Title: tRNA hydroxylation protein P (trhP) in Escherichia coli [P76403]

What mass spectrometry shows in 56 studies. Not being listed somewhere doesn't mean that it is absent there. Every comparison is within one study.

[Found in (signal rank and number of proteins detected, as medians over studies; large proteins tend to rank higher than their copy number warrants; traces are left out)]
cultured cells (Escherichia coli with Escherichia virus T7) | rank 370 of 2700 (1 study)
cultured cells (Escherichia coli with Escherichia phage hildybeyeler) | rank 760 of 2400 (1 study)
cultured cells | rank 720 of 1900 (46 studies, middle half 580 to 890)
biofilm | rank 940 of 2100 (2 studies)
cultured cells (Escherichia coli with Eggerthella lenta) | rank 900 of 1300 (1 study)

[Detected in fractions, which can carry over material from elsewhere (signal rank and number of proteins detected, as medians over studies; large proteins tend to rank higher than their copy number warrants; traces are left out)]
cultured cells, membrane vesicles, gradient fraction 2 | rank 230 of 760 (1 study)
cultured cells, membrane vesicles, gradient fraction 10 | rank 330 of 1100 (1 study)
cultured cells, membrane vesicles | rank 390 of 1500 (1 study)
cultured cells, membrane vesicles, gradient fraction 8 | rank 450 of 2000 (1 study)
cultured cells, membrane vesicles, gradient fraction 7 | rank 550 of 2000 (1 study)

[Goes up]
periplasmic hGH production (DsbA signal peptide) vs empty vector, in Escherichia coli W3110 Δrha cells carrying a rhamnose-inducible expression vector, grown in LB: 1.6× (n=3)
periplasmic hGH production (OmpA signal peptide) vs empty vector, in Escherichia coli W3110 Δrha cells carrying a rhamnose-inducible expression vector, grown in LB: 1.7× (n=3)
aerobic vs anaerobic growth, wild type, in Escherichia coli K-12 MG1655 cells grown in MOPS glucose minimal medium: 1.7× (n=3)
45 min outgrowth vs stationary phase (0 min), in Escherichia coli K-12 cells growing in LB: 4.1× (n=2)
90 min outgrowth vs stationary phase (0 min), in Escherichia coli K-12 cells growing in LB: 2.9× (n=2)
early stationary phase vs exponential phase, in OOPS interphase (protein-RNA adducts) from UV-cross-linked Escherichia coli K-12 DH5α cells grown in M9LB medium: 2.4× (n=3)
hfq deletion vs wild type, in Escherichia coli K-12 MG1655 cells grown in Gutnick minimal medium and nitrogen-starved for 24 h: 2× (n=3)
mnmA deletion vs wild type, in Escherichia coli BW25113 cells grown anaerobically in LB with nitrate: 1.6× (n=3)
2,2'-dipyridyl (iron chelation) vs no chelator, in tusA deletion, in Escherichia coli BW25113 cells grown anaerobically in LB with nitrate: 1.8× (n=3)
0.95 mM glyphosate added at 4 h (acute) vs vehicle control, in Escherichia coli K-12 MG1655 cultures in minimal medium: 1.8× (n=3)
corramycin (0.125x MIC) vs DMSO, in Escherichia coli ATCC 25922 cells grown in LB to early stationary phase: 1.7× (n=4)
glucose plus casamino acids vs glucose only, strain LY177, in Escherichia coli cells grown in M9 minimal medium: 1.8× (n=3)
EPEC-0 infection (2 h) vs uninfected, in human SNU-C5 colorectal cancer cells: 5.4× (n=2)
EPEC-2 infection (2 h) vs uninfected, in human SNU-C5 colorectal cancer cells: 21× (n=2)
EPEC-1 TirAA infection (2 h) vs uninfected, in human SNU-C5 colorectal cancer cells: 29× (n=2)

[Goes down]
human serum vs RPMI medium, 2 h, in Escherichia coli clinical strain MS14384 cells: 1.8× (n=6)
sdsR deletion vs wild type, in Escherichia coli K-12 MG1655 cells grown in Gutnick minimal medium and nitrogen-starved for 24 h: 1.7× (n=3)

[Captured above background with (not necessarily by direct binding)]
RpoB-SPA pull-down vs untagged K12 mock pull-down, in anti-FLAG pull-downs from Escherichia coli K12 lysate with TEV elution: 2.6× (n=3, technical repeats)